PA14_64050 – Putative two-component response regulator in Pseudomonas aeruginosa [A0A0H2ZI38]

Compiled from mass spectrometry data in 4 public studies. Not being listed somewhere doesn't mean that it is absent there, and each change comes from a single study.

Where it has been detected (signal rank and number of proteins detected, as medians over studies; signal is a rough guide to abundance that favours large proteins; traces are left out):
• cultured cells: #1400 of 2700 (4 studies, 900 to 1900)

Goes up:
• Pseudomonas aeruginosa UCBPP-PA14 cells in MOPS minimal medium; nutrient-replete growth vs 48 h nitrogen starvation: 1.7× (n=4)

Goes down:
• Pseudomonas aeruginosa PA14 cells grown in metal-replete chemically defined medium; 10 µM calprotectin vs untreated: 1.7× (n=5)